RTC5, Restriction of telomere capping protein 5 in Saccharomyces cerevisiae [Q12108]

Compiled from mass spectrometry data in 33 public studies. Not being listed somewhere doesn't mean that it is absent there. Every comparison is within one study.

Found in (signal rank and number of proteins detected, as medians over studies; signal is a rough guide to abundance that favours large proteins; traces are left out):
meiotic cells  no. 1500 of 2600 (1 study)
cultured cells  no. 2300 of 3800 (25 studies, middle half 2000 to 2500)

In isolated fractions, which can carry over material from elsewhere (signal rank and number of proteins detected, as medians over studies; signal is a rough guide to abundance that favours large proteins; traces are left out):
cultured cells, vacuoles  no. 180 of 1600 (4 studies, 95 to 500)
cultured cells, 6,000 g pellet  no. 920 of 4000 (1 study)
cultured cells, 12,000 g pellet  no. 970 of 3600 (1 study)

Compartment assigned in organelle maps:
vacuole (UniProt gives cytoplasm)  yeast cells

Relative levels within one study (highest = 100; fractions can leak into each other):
fractions of cultured cells: crude membranes 100, carbonate-washed membranes 73, whole 53, ER membranes, Rtn1 immunoisolation 50
fractions of cultured cells: 6,000 g pellet 100, 12,000 g pellet 64, 3,000 g pellet 35, 24,000 g pellet 35, down to cytosol 8

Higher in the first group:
oleate vs glucose as carbon source — whole cells of Saccharomyces cerevisiae strain BY4741 — 1.8-fold (n=4)

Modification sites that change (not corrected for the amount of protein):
S152 phosphorylation (Q12108): 8 days of starvation vs exponential growth, both untreated — Saccharomyces cerevisiae cells grown in SD medium — quantified only in day 8 untreated (n=3)